**Bifunctional uridylyltransferase/uridylyl-removing enzyme (glnD) in Pseudomonas putida**

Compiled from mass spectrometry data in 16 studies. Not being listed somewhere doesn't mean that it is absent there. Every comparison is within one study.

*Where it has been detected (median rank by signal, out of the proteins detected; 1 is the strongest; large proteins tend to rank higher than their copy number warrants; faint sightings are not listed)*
cultured cells: #930 of 2000 (15 studies, middle half 910 to 1100)

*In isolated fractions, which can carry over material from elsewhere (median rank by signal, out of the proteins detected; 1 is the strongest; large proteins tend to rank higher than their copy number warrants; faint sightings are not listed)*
cultured cells, membranes: #630 of 2400 (1 study)

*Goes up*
CRISPRi PP_0813+PP_0814+PP_0815 vs control strain — Pseudomonas putida KT2440 CRISPRi strains engineered for isoprenol production — 2.3x (n=3)

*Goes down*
isoprenol vs no isoprenol — Pseudomonas putida KT2440 strain HGL0638 cultured in M9 glucose medium — 1.8x (n=3)
isoprenol vs no isoprenol — Pseudomonas putida KT2440 strain HGL0640 cultured in M9 glucose medium — 2.2x (n=3)
acetate-evolved clone vs parental strain, both grown in 100 mM acetate — genome-reduced Pseudomonas putida KT2440 SEM1.4 cells grown on acetate minimal medium — 3.5x (n=4)
gacA E197K and fabB L77P double mutant vs parental strain, both grown in 100 mM acetate — genome-reduced Pseudomonas putida KT2440 SEM1.4 cells grown on acetate minimal medium — 2.6x (n=4)